## DTNB Dystrobrevin beta, Homo sapiens [O60941]

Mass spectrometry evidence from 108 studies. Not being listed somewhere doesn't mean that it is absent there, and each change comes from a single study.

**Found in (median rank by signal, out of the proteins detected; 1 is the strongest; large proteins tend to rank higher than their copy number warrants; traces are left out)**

inner limiting membrane	no. 330 of 670 (1 study)
small airway	no. 1100 of 2600 (1 study)
epiretinal membrane	no. 800 of 1200 (1 study)
temporal lobe	no. 1600 of 3800 (1 study)
occipital cortex	no. 1600 of 3800 (1 study)
thyroid	no. 1200 of 1900 (1 study)
induced hepatocytes	no. 2200 of 5900 (1 study)
decidua	no. 1300 of 1900 (1 study)
cerebellum	no. 1900 of 3900 (1 study)
pancreas	no. 1700 of 3300 (2 studies, 1300 to 2200)
JJN-3 cells	no. 2800 of 8400 (1 study)
parietal cortex	no. 1900 of 3700 (1 study)
articular chondrocytes	no. 2600 of 7200 (1 study)
midbrain organoids	no. 2500 of 6300 (1 study)
temporal artery	no. 2000 of 4200 (1 study)
D283 Med cells	no. 3500 of 9600 (1 study)
breast tumor	no. 2500 of 4900 (3 studies, 2400 to 4200)
nasal mucosa	no. 2300 of 4000 (1 study)
hepatocytes	no. 2700 of 5200 (1 study)
KYSE-270 cells	no. 3400 of 8300 (1 study)
LNCaP cells	no. 3000 of 6400 (4 studies, 1300 to 4100)
NCI-H929 cells	no. 3500 of 8500 (1 study)
N/TERT-1 keratinocytes	no. 3200 of 6900 (1 study)
BT-20 cells	no. 3500 of 8100 (1 study)
esophagus	no. 3000 of 6000 (1 study)
kidney	no. 2900 of 5400 (2 studies, 2300 to 3600)
brain	no. 2500 of 3800 (1 study)
kidney tubulointerstitium	no. 3300 of 6800 (1 study)
ERα-CALUX cells	no. 2800 of 4700 (1 study)
PANC-1 cells	no. 3200 of 5900 (1 study)
kidney cortex	no. 3300 of 6200 (1 study)
cervical squamous cell carcinoma cells	no. 3300 of 6300 (1 study)
thoracic aorta	no. 3500 of 6800 (1 study)
HEK293T cells	no. 3900 of 8300 (2 studies, 3600 to 4200)
prostate cancer organoids	no. 3600 of 7100 (1 study)
head and neck squamous cell carcinoma tumor	no. 4200 of 9200 (1 study)
A549 cells	no. 3800 of 7700 (2 studies, 1700 to 6000)
SUM159PT cells	no. 3500 of 6400 (1 study)
skin tumor	no. 3600 of 6500 (1 study)
iPSC-derived midbrain progenitor cells	no. 3700 of 6700 (1 study)
prostate cancer cells	no. 4500 of 9600 (1 study)
kidney tubules	no. 3300 of 5000 (1 study)
TT cells	no. 4300 of 8100 (1 study)
exocrine pancreas	no. 3900 of 6700 (1 study)
ovarian tumor	no. 4200 of 7700 (2 studies, 3700 to 4700)
liver	no. 4100 of 7000 (2 studies, 3800 to 4300)
GAMG cells	no. 4000 of 6600 (1 study)
HepG2 cells	no. 4500 of 8200 (5 studies, 3500 to 5300)
hESC-derived organoids	no. 4200 of 7200 (1 study)
VCaP cells	no. 4200 of 7100 (1 study)
MDA-MB-468 cells	no. 4700 of 8800 (2 studies, 4000 to 5400)
RKO cells	no. 3900 of 5900 (1 study)
NCI-H660 cells	no. 4900 of 9500 (1 study)
GSC456 glioblastoma stem cells	no. 4300 of 7000 (1 study)
cancer cell lines	no. 4200 of 6600 (1 study)
MIA PaCa-2 cells	no. 4400 of 7300 (2 studies, 4200 to 4600)
induced neurons	no. 4500 of 7600 (1 study)
iPSC-derived cardiomyocytes	no. 4800 of 8600 (2 studies, 3700 to 5800)
KM12C cells	no. 4300 of 6800 (1 study)
SW620 cells	no. 4500 of 7300 (2 studies, 4000 to 4900)
prefrontal cortex	no. 4800 of 8500 (1 study)
organotypic epidermis	no. 4400 of 6700 (1 study)
Ishikawa cells	no. 4400 of 6800 (1 study)
HFFF2 cells (Homo sapiens with Human betaherpesvirus 5)	no. 4400 of 6800 (1 study)
COR-L24 cells	no. 5000 of 8500 (1 study)
SEM cells	no. 4900 of 8100 (1 study)
pancreatic islets	no. 4600 of 6900 (1 study)
iPSC-derived retinal pigment epithelium	no. 4800 of 7600 (1 study)
induced pluripotent stem cells	no. 4900 of 7800 (7 studies, 3100 to 6700)
SW480 cells	no. 5100 of 8500 (2 studies, 5000 to 5300)
A549 cells (Homo sapiens with Influenza A virus)	no. 5300 of 8800 (2 studies, 4400 to 6200)
SU.86.86 cells	no. 5100 of 7900 (1 study)
KCNR cells	no. 5400 of 8700 (1 study)
PC-3 cells	no. 5200 of 7900 (2 studies, 4800 to 5700)
MAST109 cells	no. 5500 of 8700 (1 study)
HFFF-TERT fibroblasts (Homo sapiens with Human betaherpesvirus 5)	no. 5200 of 7800 (1 study)
Mast97 cells	no. 5600 of 8700 (1 study)
HEK293 cells	no. 6200 of 11000 (1 study)
1321N1 cells	no. 6300 of 11000 (1 study)
mammary xenograft tumor (Homo sapiens with Mus musculus)	no. 5500 of 8300 (1 study)
HCT116 cells	no. 6100 of 9700 (2 studies, 5400 to 6800)
SK-MEL-28 cells	no. 6500 of 11000 (1 study)
HMC3 cells	no. 5700 of 8200 (1 study)
LS180 cells	no. 7300 of 11000 (1 study)

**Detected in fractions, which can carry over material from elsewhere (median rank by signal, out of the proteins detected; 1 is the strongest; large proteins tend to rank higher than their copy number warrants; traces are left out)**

A549 cells, early endosomes (Homo sapiens with Influenza A virus)	no. 2000 of 7400 (1 study)

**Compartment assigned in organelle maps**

plasma membrane	NCI-H322 cells, HEK293 cells
mitochondrion (UniProt gives cytoplasm and postsynaptic density)	NCI-H1975 cells
mitochondrial membrane (UniProt gives cytoplasm and postsynaptic density)	U251 cells

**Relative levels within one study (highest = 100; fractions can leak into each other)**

SK-BR-3 cells 100, HCC70 cells 79, HCC1937 cells 68, LCC2 cells 67, down to BT-549 cells 51
KYSE-270 cells 100, TT cells 66, COR-L24 cells 47, SU.86.86 cells 32
PANC-1 cells 100, MIA PaCa-2 cells 15, HPAC cells 12, AsPC-1 cells 11, down to Panc 10.05 cells 1

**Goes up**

30 days of differentiation vs undifferentiated stem cells, in human neocortex-derived neuroepithelial stem cell cultures: 5.8x (n=3)
60 days of differentiation vs undifferentiated stem cells, in human neocortex-derived neuroepithelial stem cell cultures: 3.2x (n=3)
90 days of differentiation vs undifferentiated stem cells, in human neocortex-derived neuroepithelial stem cell cultures: 7.6x (n=3)
120 days of differentiation vs undifferentiated stem cells, in human neocortex-derived neuroepithelial stem cell cultures: 5.4x (n=2)
induced hepatocytes vs iPSCs, both control, in induced hepatocytes differentiated from human iPSCs in culture vs human induced pluripotent stem cells: 2x (n=5)
day 13 of differentiation vs day 0 iPSCs, in human Ff-I01 iPSCs differentiated into hepatocyte-like cells in 2D culture: 1.4x (n=3)
pitavastatin (24 h) vs DMSO, in BRAF-inhibitor resistant cells, in human K029A melanoma cells: 1.3x (n=3)
EZH2 inhibitor vs DMSO, in human OCI-Ly18 diffuse large B cell lymphoma cells: 1.9x (n=4)
DOT1L inhibitor plus EZH2 inhibitor vs DMSO, in human OCI-Ly18 diffuse large B cell lymphoma cells: 2x (n=4)
RMC-7977 (168 h) vs DMSO, in human PANC-1 pancreatic cancer cells: 2.2x (n=3)
5 uM brequinar (24 h) vs DMSO, in human PaTu-8902 pancreatic cancer cells: 1.4x (n=3)
DOT1L inhibitor plus EZH2 inhibitor vs DMSO, in human SU-DHL-6 diffuse large B cell lymphoma cells: 1.5x (n=4)

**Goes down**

22Rv1 prostate cancer cells vs benign RWPE-1 cells, both in MEM, in human 22Rv1 prostate cancer cells vs human RWPE-1 benign prostate epithelial cells: 1.6x (n=3)
development group (neonates and infants) vs children and adults, in brain microvessels isolated from post-mortem human cortex: 2.7x (n=10)
embryoid bodies vs iPSCs, in embryoid bodies differentiated from human hi12 iPSCs vs human hi12 induced pluripotent stem cells: 1.6x (n=3)
neoplastic parenchyma vs histologically healthy acinar parenchyma, in microdissected parenchymal regions of pancreas from pancreatic ductal adenocarcinoma patients: 3.6x (n=9)
YRDC knockdown vs control knockdown, both in high threonine medium, in human GSC456 glioblastoma stem cells: 1.3x (n=4)
day 10 vs day 0 of neuronal differentiation, in H9 human embryonic stem cells differentiating into induced neurons by NGN2 induction: 1.3x (n=2)
day 12 vs day 0 of neuronal differentiation, in H9 human embryonic stem cells differentiating into induced neurons by NGN2 induction: 1.3x (n=2)
day 60 vs day 5 of maturation, cTnC D65A mutant, in human iPSC-derived cardiomyocytes: 3.6x (n=3)
day 4 of differentiation vs day 0 iPSCs, in human Ff-I01 iPSCs differentiated into hepatocyte-like cells in 2D culture: 2.5x (n=2)
day 21 of differentiation vs day 0 iPSCs, in human Ff-I01 iPSCs differentiated into hepatocyte-like cells in 2D culture: 4.1x (n=3)
chronic BRAF-inhibitor resistant vs parental, both DMSO-treated, in human K029A melanoma cells: 2.8x (n=3)
pitavastatin plus GGPP vs pitavastatin alone, in BRAF-inhibitor resistant cells, in human K029A melanoma cells: 1.4x (n=3)
hepatocellular carcinoma tumor vs adjacent non-tumor tissue, in liver tissue from patients with hepatocellular carcinoma: 1.7x (n=124)
signet ring carcinoma cells vs non-cancerous epithelial cells, in laser-microdissected cells from formalin-fixed prostate tissue of a patient with signet ring cell carcinoma: 2.2x (n=3)
JNJ-64619178 plus indisulam (96 h) vs DMSO, in human PSN1 pancreatic cancer cells: 4.2x (n=8)

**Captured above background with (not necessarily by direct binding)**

anti-TOMM20 antibody vs control IgG, in antibody-guided proximity-labeling pull-downs from human HEK293T cells: 4.5x (n=3)
with hydroxylamine vs without hydroxylamine, in acyl-biotin exchange pull-downs from human HEK293T cells: 17x (n=2)

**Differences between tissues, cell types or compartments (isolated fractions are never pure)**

late vs early endosomes, infected without amphotericin B, in Homo sapiens A549 cells: 1.7x lower (n=3)

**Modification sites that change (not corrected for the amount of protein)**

S394 phosphorylation (O60941): 8 days vs 0 min of differentiation, in human pluripotent stem cells differentiating into cerebral organoids: 1.4x lower (n=4)
S427 phosphorylation (O60941): vvDD-IL2 vaccinia virus infection vs mock, in human PANC-1 pancreatic carcinoma cells: 2x higher (n=4)
S531 phosphorylation (O60941): cisplatin for 24 h vs untreated, V5 control cells, in human OVCAR5 ovarian cancer cells: 4x higher (n=4)
S531 phosphorylation (O60941): cisplatin for 24 h vs untreated, V5-CT45 cells, in human OVCAR5 ovarian cancer cells: 5.2x higher (n=4)
S535 phosphorylation (O60941): cisplatin for 24 h vs untreated, V5 control cells, in human OVCAR5 ovarian cancer cells: 4x higher (n=4)
S535 phosphorylation (O60941): cisplatin for 24 h vs untreated, V5-CT45 cells, in human OVCAR5 ovarian cancer cells: 5.9x higher (n=4)
S594 phosphorylation (O60941): 10% serum (10 min) vs untreated, in human BT-474 cells: 4.8x lower (n=4)
S608 phosphorylation (O60941): Salmonella infection (2 h) vs uninfected, in human HCT116 cells: 2x higher (n=3)
S608 phosphorylation (O60941): Salmonella infection for 2 h vs 30 min, in human HCT116 cells: 2.4x higher (n=3)
S608 phosphorylation (O60941): tamoxifen-resistant (TAMR) vs parental, both serum-starved and unstimulated, in human MCF7 breast cancer cells: 9.7x lower (n=3)
S608 phosphorylation (O60941): 4 days vs 0 min of differentiation, in human pluripotent stem cells differentiating into cerebral organoids: 1.8x higher (n=4)
S608 phosphorylation (O60941): 8 days vs 0 min of differentiation, in human pluripotent stem cells differentiating into cerebral organoids: 2.1x higher (n=4)
T356 phosphorylation (O60941): 10% serum (10 min) vs untreated, in human DLD-1 cells: 2.8x higher (n=4)